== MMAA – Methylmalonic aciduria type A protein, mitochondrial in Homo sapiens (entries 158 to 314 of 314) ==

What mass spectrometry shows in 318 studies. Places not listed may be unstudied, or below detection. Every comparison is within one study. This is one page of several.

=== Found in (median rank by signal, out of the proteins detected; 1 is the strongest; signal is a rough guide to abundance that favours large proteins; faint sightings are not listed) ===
  DKFZ-BT40 cells  rank 3700 of 5600 (1 study)
  pancreatic tumor  rank 4500 of 8200 (2 studies, 4400 to 4600)
  lymphoma cell lines  rank 4800 of 9100 (1 study)
  HEK293 cells  rank 4900 of 9600 (2 studies, 4800 to 4900)
  CA1 region of hippocampus  rank 3700 of 5300 (1 study)
  exocrine pancreas  rank 4100 of 6700 (1 study)
  double-positive cells  rank 3800 of 5800 (1 study)
  iPSC-derived neurons  rank 4400 of 7600 (2 studies, 4100 to 4800)
  A549 cells  rank 4300 of 7100 (2 studies, 3500 to 5000)
  organotypic epidermis  rank 4200 of 6700 (1 study)
  MV4-11 cells  rank 4400 of 7400 (3 studies, 3400 to 5000)
  pancreatic islets  rank 3900 of 5800 (2 studies, 3200 to 4600)
  cancer-associated fibroblasts  rank 4200 of 6700 (2 studies, 3600 to 4800)
  Huh7 cells  rank 4400 of 7400 (3 studies, 2700 to 7100)
  skin organoid epidermis  rank 4300 of 7100 (1 study)
  SEM cells  rank 4600 of 8100 (1 study)
  transplanted colon organoids  rank 4200 of 6700 (1 study)
  HMy2.C1R cells  rank 4600 of 7700 (1 study)
  BT-474 cells  rank 4600 of 7700 (2 studies, 3600 to 5600)
  DKFZ-BT66 cells  rank 4000 of 5700 (1 study)
  MDA-MB-468 cells  rank 5000 of 8800 (2 studies, 4200 to 5700)
  Ishikawa cells  rank 4400 of 6800 (1 study)
  colon organoids  rank 4600 of 7400 (1 study)
  iPSC-derived microglia  rank 4400 of 6700 (2 studies, 4200 to 4500)
  colorectal tumor  rank 5300 of 10000 (1 study)
  germinal vesicle oocytes  rank 4200 of 6000 (1 study)
  T-ALL cells  rank 4700 of 7500 (1 study)
  iPSC-derived midbrain dopaminergic neurons  rank 4500 of 6800 (2 studies, 4400 to 4500)
  cardiac organoids  rank 4400 of 6600 (1 study)
  liver metastasis  rank 4600 of 7000 (1 study)
  SNU-C5 cells  rank 4900 of 8000 (1 study)
  MD55A3 cells  rank 4900 of 7700 (1 study)
  NB1 cells  rank 5100 of 8300 (2 studies, 3700 to 6500)
  MCF7 and T47D cells  rank 4800 of 7400 (1 study)
  CD8+ CAR-T cells  rank 4500 of 6400 (1 study)
  SNU-C5 cells (Homo sapiens with Escherichia coli)  rank 5400 of 9100 (1 study)
  skin fibroblasts  rank 4800 of 7300 (2 studies, 3800 to 5800)
  iPSC-derived endothelial cells  rank 4600 of 6700 (1 study)
  GSC456 glioblastoma stem cells  rank 4700 of 7000 (1 study)
  cerebral organoids  rank 4900 of 7500 (3 studies, 2700 to 5100)
  OV231 cells  rank 4800 of 7200 (1 study)
  placenta barrier model  rank 4900 of 7200 (1 study)
  hTERT RPE-1 cells  rank 4900 of 7100 (1 study)
  cholangiocytes  rank 5000 of 7500 (1 study)
  NALM-6 cells  rank 5300 of 8100 (1 study)
  iPSC-derived astrocytes (Homo sapiens with JC polyomavirus)  rank 5100 of 7600 (1 study)
  H441 cells  rank 5100 of 7600 (1 study)
  MM.1S cells  rank 5400 of 8300 (1 study)
  SH-SY5Y cells  rank 5700 of 8900 (2 studies, 5500 to 5800)
  1321N1 cells  rank 6400 of 11000 (1 study)
  foreskin fibroblasts  rank 5900 of 9000 (1 study)
  HT-1080 cells  rank 5700 of 8200 (1 study)
  KCNR cells  rank 5900 of 8700 (1 study)
  liver endothelial cells  rank 5900 of 8400 (1 study)
  Merkel cell carcinoma xenograft tumor (Homo sapiens with Mus musculus)  rank 6700 of 11000 (1 study)
  A549 cells (Homo sapiens with Influenza A virus)  rank 6000 of 8600 (1 study)
  embryonic stem cells  rank 6300 of 9300 (2 studies, 6200 to 6300)
  head and neck squamous cell carcinoma tumor  rank 6200 of 9200 (1 study)
  SK-MEL-28 cells  rank 6800 of 11000 (1 study)
  embryoid bodies  rank 6400 of 9500 (1 study)
  induced pluripotent stem cells  rank 6600 of 9600 (1 study)

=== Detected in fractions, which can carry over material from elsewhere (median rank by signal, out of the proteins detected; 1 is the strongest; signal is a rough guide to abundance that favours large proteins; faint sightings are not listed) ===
  liver, low-speed pellet  rank 960 of 3600 (1 study)
  engineered vascular tissue, ECM-enriched extract (guanidine)  rank 2400 of 7800 (1 study)

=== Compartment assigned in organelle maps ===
  mitochondrion  MRC-5 cells, HFFF2 cells, liver, HEK293 cells, SGBS adipocytes, iNeurons
  mitochondrial matrix  HCC827 cells, NCI-H322 cells

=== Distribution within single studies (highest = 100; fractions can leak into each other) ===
  SK-BR-3 cells 100, LCC2 cells 72, HCC1569 cells 66, HCC70 cells 62, down to HCC1954 cells 44
  HCC1419 cells 100, T47D cells 57, CAL-51 cells 43, MDA-MB-157 cells 39, down to BT-20 cells 27
  SUM185PE cells 100, HCC2157 cells 96, MDA-MB-453 cells 67, MDA-MB-468 cells 66, down to BT-549 cells 51
  hepatocytes 100, Kupffer cells 15, hepatic stellate cells 2, liver sinusoidal endothelial cells 1
  COG-LL-356h cells 100, COG-LL-355h cells 93, CCRF-SB cells 89, COG-LL-332h cells 88, down to SEM cells 43
  HPAC cells 100, MIA PaCa-2 cells 14, AsPC-1 cells 9, Panc 10.05 cells 5
  LNCaP cells 100, Jurkat cells 14, GAMG cells 3, RKO cells 3, down to HEK293 cells 1

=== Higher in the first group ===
  22Rv1 prostate cancer cells vs benign RWPE-1 cells, both in MEM, in human 22Rv1 prostate cancer cells vs human RWPE-1 benign prostate epithelial cells: 1.7x (n=3)
  osteogenic induction for 14 days vs growth medium (day 0), mock control cells, in human ASC/TERT1 adipose-derived mesenchymal stem cells carrying an empty vector: 1.5x (n=3)
  osteogenic induction for 14 days vs growth medium (day 0), control shRNA cells, in human ASC/TERT1 adipose-derived mesenchymal stem cells carrying a control shRNA vector: 1.6x (n=3)
  adipogenic differentiation (14 days) vs undifferentiated, in human bone marrow-derived mesenchymal stromal cells expanded in culture: 2.3x (n=5)
  interferon gamma (600 ng/ml, 48 h) vs DMSO vehicle control, in colorectal cancer patient-derived organoid cells expanded in culture: 1.8x (n=3)
  cortical organoids (IDMA medium) vs undifferentiated iPSCs, in 10-week cortical organoids differentiated from human induced pluripotent stem cells vs human induced pluripotent stem cells (UCLiOO017-A-1 line): quantified only in IDMA organoid (n=3)
  cortical organoids (BrainPhys medium) vs undifferentiated iPSCs, in 10-week cortical organoids differentiated from human induced pluripotent stem cells vs human induced pluripotent stem cells (UCLiOO017-A-1 line): quantified only in BrainPhys organoid (n=3)
  rosiglitazone vs solvent control, in adipocytes differentiated in culture from stromal vascular fraction cells of human subcutaneous adipose tissue: 3.1x (n=7)
  5 µM FRB44 vs untreated, in patient-derived GNS166 glioma stem cells cultured as adherent neural stem cell cultures: 1.9x (n=4)
  5 µM FRB56 vs untreated, in patient-derived GNS166 glioma stem cells cultured as adherent neural stem cell cultures: 2x (n=4)
  CB039 (24 h) vs DMSO, in human HCT-116 colon cancer cells: 1.6x (n=4)
  CB093 (24 h) vs DMSO, in human HCT-116 colon cancer cells: 1.6x (n=4)
  Torin2 (24 h) vs DMSO, in human HMC3 microglial cells: 1.6x (n=3)
  replicative senescent vs proliferative, in NP-40-insoluble fraction of human IMR90 lung fibroblasts: 1.7x (n=4)
  replicative senescent vs proliferative, both ATP-supplemented, in NP-40-insoluble fraction of human IMR90 lung fibroblasts: 2.1x (n=4)
  replicative senescent vs proliferative, in NP-40-soluble fraction of human IMR90 lung fibroblasts: 1.6x (n=4)
  replicative senescent vs proliferative, both ATP-supplemented, in NP-40-soluble fraction of human IMR90 lung fibroblasts: 1.8x (n=4)
  replicative senescent vs proliferative, in total lysate of human IMR90 lung fibroblasts: 1.9x (n=4)
  Inflachromene (5 days) vs untreated, in proliferative early-passage human IMR90 lung fibroblasts: 1.8x (n=3)
  replicative senescence vs proliferative cells, in human IMR90 lung fibroblasts: 1.5x (n=4)
  replicative senescence vs proliferative, in human IMR90 lung fibroblasts: 1.5x (n=4)
  replicative senescence vs proliferative, both treated with 8 uM Bortezomib for 4 h, in human IMR90 lung fibroblasts: 1.6x (n=4)
  induced hepatocytes vs iPSCs, both control, in induced hepatocytes differentiated from human iPSCs in culture vs human induced pluripotent stem cells: 2.8x (n=5)
  Ngn2-induced neurons (18 days) vs hiPSCs, in human hiPSC-derived Ngn2-induced neurons vs human hiPSCs: 5.5x (n=2)
  day 8 vs day 0 of neuronal differentiation, in H9 human embryonic stem cells differentiating into induced neurons by NGN2 induction: 1.6x (n=2)
  day 10 vs day 0 of neuronal differentiation, in H9 human embryonic stem cells differentiating into induced neurons by NGN2 induction: 1.6x (n=2)
  day 12 vs day 0 of neuronal differentiation, in H9 human embryonic stem cells differentiating into induced neurons by NGN2 induction: 1.5x (n=2)
  9 days of differentiation vs undifferentiated iPSCs, in human iPSC-derived NGN2-induced glial-free excitatory neurons (igNeurons) differentiated from iPSCs: 22x (n=3)
  day 40 neurons vs undifferentiated iPSCs, in human iPSC-derived NGN2-induced glial-free excitatory neurons (igNeurons) differentiated from iPSCs: 33x (n=3)
  day 7 of neuronal induction vs undifferentiated iPSCs, in human iPSC-derived cells carrying doxycycline-inducible NGN2, cultured feeder-free: 3.4x (n=3)
  day 14 of neuronal induction vs undifferentiated iPSCs, in human iPSC-derived cells carrying doxycycline-inducible NGN2, cultured feeder-free: 4.1x (n=3)
  day 60 vs day 5 of maturation, wild type, in human iPSC-derived cardiomyocytes: 11x (n=3)
  iPSC-derived endothelial cells (day 21) vs undifferentiated iPSCs, in human iPSC-derived endothelial cells vs human induced pluripotent stem cells: 2.7x (n=3)
  day 10 of neuronal differentiation vs undifferentiated iPSCs, in human KOLF2.1J iPSCs differentiated into neurons in culture: 1.8x (n=5)
  day 14 of neuronal differentiation vs undifferentiated iPSCs, in human KOLF2.1J iPSCs differentiated into neurons in culture: 1.8x (n=5)
  day 21 of neuronal differentiation vs undifferentiated iPSCs, in human KOLF2.1J iPSCs differentiated into neurons in culture: 2.4x (n=5)
  day 28 of neuronal differentiation vs undifferentiated iPSCs, in human KOLF2.1J iPSCs differentiated into neurons in culture: 1.7x (n=5)
  day 5 vs day 3 of doxycycline-induced NGN3 differentiation, in human NGN3-inducible iPSC-derived neurons (NGN3m line) differentiated in culture: 1.7x (n=3)
  day 11 of differentiation vs day 0 iPSCs, in human Ff-I01 iPSCs differentiated into hepatocyte-like cells in 2D culture: 2.3x (n=3)
  day 13 of differentiation vs day 0 iPSCs, in human Ff-I01 iPSCs differentiated into hepatocyte-like cells in 2D culture: 4.2x (n=3)
  day 17 of differentiation vs day 0 iPSCs, in human Ff-I01 iPSCs differentiated into hepatocyte-like cells in 2D culture: 11x (n=2)
  day 21 of differentiation vs day 0 iPSCs, in human Ff-I01 iPSCs differentiated into hepatocyte-like cells in 2D culture: 8x (n=3)
  differentiation day 4 (96 h) vs proliferating myoblasts (day -1), in immortalized human KM155C25 skeletal muscle satellite cells: 1.3x (n=3)
  LNCaP prostate cancer cells vs benign RWPE-1 cells, both in MEM, in human LNCaP prostate cancer cells vs human RWPE-1 benign prostate epithelial cells: 2.6x (n=3)
  10 nM R1881 vs ethanol vehicle, in human LNCaP cells grown in charcoal-stripped serum medium: 1.7x (n=3)
  STARD7 shRNA knockdown vs control shRNA, in human MCF7 breast cancer cells: 1.6x (n=3)
  long-term estrogen-deprived (LTED) cells in their own estrogen-free medium vs parental cells in normal medium, in human MCF7 breast cancer cells: 1.5x (n=3)
  palbociclib (7 days) vs DMSO, in serum-containing medium, in human MDA-MB-231 breast cancer cells: 1.9x (n=2)
  palbociclib (7 days) vs DMSO, serum-free medium for the last 24 h, in human MDA-MB-231 breast cancer cells: 2x (n=3)
  day 2 vs day 0 of adipogenic induction, no inhibitor, in human mesenchymal stem cells during induced adipogenic differentiation: 1.9x (n=3)
  YKL-06-102 (24 h) vs DMSO, in human MM.1S multiple myeloma cells: 1.3x (n=2)
  100 nM crenolanib vs DMSO control, in human MOLM-14 acute myeloid leukemia cells: 1.4x (n=3)
  M1 polarization (LPS + IFN-gamma) vs M2 polarization (IL-4 + IL-13), in in vitro polarized macrophages derived from blood monocytes of healthy donors: 2x (n=3)
  PRLX-93936 (500 nM, 10 h) vs DMSO, in human PANC-1 pancreatic cancer cells: 1.5x (n=3)
  RMC-7977 (168 h) vs DMSO, in human PANC-1 pancreatic cancer cells: 1.6x (n=3)
  ZNF217 knockout vs wild type, in human RC-K8 lymphoma cell clones: 1.6x (n=4)
  day 18 vs day 0 of neuronal induction, 2D culture, in human ReNcell neural stem cells differentiated into neurons: 1.9x (n=2)
  day 18 vs day 0 of neuronal induction, 3D culture, in human ReNcell neural stem cells differentiated into neurons: 1.5x (n=2)
  CTCF degradation by IAA (48 h) vs untreated, in human SEM B-cell acute lymphoblastic leukemia cells carrying an auxin-inducible degron on CTCF: 1.4x (n=3)
  FT671 vs DMSO, undifferentiated, in human SH-SY5Y neuroblastoma cells: quantified only in Undiff FT671 (n=3)
  differentiation for 10 days vs undifferentiated, wild type, in human SH-SY5Y neuroblastoma cells: 3.1x (n=3)
  acidic pH 6.4 vs pH 7.4, both in hypoxia, in human SW1222 colorectal cancer cells: 1.5x (n=3)
  MVA infection (12 h) vs mock-infected (12 h), in PMA-differentiated human THP-1 macrophages: 1.3x (n=2)
  PMA-differentiated M0 macrophages vs undifferentiated THP-1 monocytes, in PMA-differentiated human THP-1 macrophages vs human THP-1 cells: 2.6x (n=3)

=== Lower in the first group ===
  EBV infection (2 days) vs uninfected, in primary B cells isolated from human peripheral blood and cultured: 1.5x (n=3)
  EBV infection (4 days) vs uninfected, in primary B cells isolated from human peripheral blood and cultured: 1.8x (n=3)
  EBV infection (7 days) vs uninfected, in primary B cells isolated from human peripheral blood and cultured: 1.9x (n=3)
  EBV infection (14 days) vs uninfected, in primary B cells isolated from human peripheral blood and cultured: 1.7x (n=3)
  EBV infection (28 days) vs uninfected, in primary B cells isolated from human peripheral blood and cultured: 1.3x (n=3)
  GC7 vs untreated, in human DU145 prostate cancer cells: quantified only in DU145 control (n=3)
  doxycycline-induced SPG7 E409Q vs uninduced (DMSO), in human HEK cells with inducible His-tagged SPG7: 1.7x (n=5)
  iPSC 201B7 vs parental dermal fibroblasts, in human induced pluripotent stem cells 201B7 vs human dermal fibroblasts HDF1388 in culture: 5.4x (n=3)
  hepatocellular carcinoma tumor vs adjacent non-tumor tissue, in liver tissue from patients with hepatocellular carcinoma: 2.6x (n=124)
  hepatocellular carcinoma tumor vs matched adjacent non-tumor tissue, in liver tissue of hepatocellular carcinoma patients: 3.3x (n=8)
  large cell neuroendocrine carcinoma vs adenocarcinoma, in early-stage non-small cell lung cancer tumours: 1.4x (n=10)
  sotorasib plus JWJ-01-306 vs sotorasib alone (5 days), in human pancreatic ductal adenocarcinoma cells: 1.6x (n=3)
  PC3 prostate cancer cells vs benign RWPE-1 cells, both in MEM, in human PC3 prostate cancer cells vs human RWPE-1 benign prostate epithelial cells: 2x (n=3)
  48 h after enzymatic dissociation vs undissociated monolayer, in human induced pluripotent stem cell-derived retinal pigment epithelium monolayers: 1.5x (n=3)

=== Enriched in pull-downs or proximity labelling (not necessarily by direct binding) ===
  N3pSof probe (100 µM) vs DMSO, in probe-labelled protein enrichments from human HEK293T cells: 8.7x (n=4)

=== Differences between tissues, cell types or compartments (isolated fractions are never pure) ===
  membrane/organelle fraction vs cytosol, resting cells, in Homo sapiens CD4+ T cells: 4.8x higher (n=3)
  hepatic stellate cells vs hepatocytes, in Homo sapiens: 39x lower (n=3)
  liver sinusoidal endothelial cells vs hepatocytes, in Homo sapiens: 110x lower (n=3)
  hSYN1::dTomato+ neurons vs SOX2::EGFP+ progenitors at day 60, in Homo sapiens: 2.1x higher (n=3)
  hSYN1::dTomato+ neurons vs SOX2::EGFP+ progenitors at day 90, in Homo sapiens: 1.8x higher (n=3)
  hSYN1::dTomato+ neurons vs SOX2::EGFP+ progenitors at day 120, in Homo sapiens: 1.5x higher (n=3)